== TG 16:0_20:1_20:3 ==

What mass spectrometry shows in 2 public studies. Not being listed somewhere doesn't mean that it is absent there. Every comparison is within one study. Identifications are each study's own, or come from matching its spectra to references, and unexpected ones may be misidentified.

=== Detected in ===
* U2OS cells (Homo sapiens)	1 study
* lung (Mus musculus)	1 study
* lung (Mus musculus with Mycobacterium tuberculosis)	1 study

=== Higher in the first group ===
* human U2OS osteosarcoma cells expressing Dmr-PERK; dimerizer (8 h) vs untreated: 2.2x (n=3)
* human U2OS osteosarcoma cells expressing Dmr-PERK; dimerizer (24 h) vs untreated: 4.6x (n=3)